**Rattus norvegicus Selenide, water dikinase 1 (Sephs1)**

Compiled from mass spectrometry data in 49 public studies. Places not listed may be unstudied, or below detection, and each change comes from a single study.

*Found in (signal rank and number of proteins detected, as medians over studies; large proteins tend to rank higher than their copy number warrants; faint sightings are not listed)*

  thymus [rank 880 of 3800 (1 study)]
  ovary [rank 730 of 2400 (1 study)]
  submandibular gland [rank 1000 of 4700 (1 study)]
  INS-1 cells [rank 1100 of 5000 (1 study)]
  INS-1E cells [rank 1200 of 6300 (2 studies, 1200 to 1300)]
  glomerulus [rank 1300 of 6200 (1 study)]
  lung [rank 1500 of 7600 (2 studies, 1100 to 1800)]
  kidney tubules [rank 1500 of 5900 (1 study)]
  kidney [rank 1600 of 6200 (4 studies, 1200 to 1800)]
  primary hepatocytes [rank 960 of 2200 (1 study)]
  NR8383 cells [rank 1800 of 6000 (1 study)]
  prostate [rank 1400 of 3900 (1 study)]
  cultured neuronal cells [rank 1800 of 6300 (1 study)]
  liver [rank 1400 of 3600 (8 studies, middle half 1300 to 1700)]
  cardiomyocytes [rank 1500 of 4000 (3 studies, 1400 to 2300)]
  cardiac fibroblasts [rank 1400 of 2800 (1 study)]
  heart primordium [rank 2300 of 7200 (1 study)]
  bone marrow mesenchymal stromal cells [rank 2300 of 7300 (1 study)]
  primitive heart tube [rank 2400 of 7100 (1 study)]
  cochlea [rank 1300 of 2000 (1 study)]
  oligodendrocyte precursor cells [rank 1800 of 3400 (1 study)]
  astrocytes [rank 1900 of 3700 (1 study)]
  Sertoli cells [rank 2100 of 4400 (1 study)]
  left atrium [rank 2500 of 5600 (1 study)]
  hippocampus [rank 3000 of 8000 (3 studies, 2900 to 3200)]
  left ventricle [rank 2500 of 5400 (1 study)]
  trigeminal ganglion [rank 2400 of 4800 (1 study)]
  spermatids [rank 2200 of 4200 (1 study)]
  heart [rank 2400 of 4600 (5 studies, 2100 to 4100)]
  right atrium [rank 2600 of 5700 (1 study)]
  right ventricle [rank 2600 of 5300 (1 study)]
  testis [rank 2600 of 5600 (1 study)]
  skeletal muscle [rank 2200 of 3400 (1 study)]
  cortical neurons [rank 2600 of 4700 (1 study)]
  spermatocytes [rank 2600 of 4300 (1 study)]
  brain [rank 3100 of 6100 (2 studies, 2700 to 3500)]
  atrial cardiomyocytes [rank 2700 of 4400 (1 study)]
  PC12 cells [rank 2500 of 3900 (1 study)]
  frontal cortex [rank 3300 of 6700 (1 study)]
  neurointermediate lobe of pituitary [rank 3700 of 7400 (2 studies, 3300 to 4000)]
  R28 cells [rank 2900 of 4200 (1 study)]
  cerebellum molecular layer [rank 3500 of 5100 (1 study)]

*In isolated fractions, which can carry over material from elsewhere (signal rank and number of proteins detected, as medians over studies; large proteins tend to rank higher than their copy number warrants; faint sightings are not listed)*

  INS-1E cells, cytoplasm [rank 670 of 6800 (1 study)]

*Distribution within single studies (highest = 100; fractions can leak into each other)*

  fractions of INS-1E cells: cytoplasm 100, whole 43, nucleus 4, membranes 4

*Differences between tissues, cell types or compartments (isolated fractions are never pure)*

  cytoplasm vs total lysate [Rattus norvegicus INS-1E cells]: 1.8-fold higher (n=3)
  membrane fraction vs total lysate [Rattus norvegicus INS-1E cells]: 12-fold lower (n=3)
  nucleus vs total lysate [Rattus norvegicus INS-1E cells]: 10-fold lower (n=3)
  testis vs kidney [Rattus norvegicus]: 1.8-fold lower (n=4)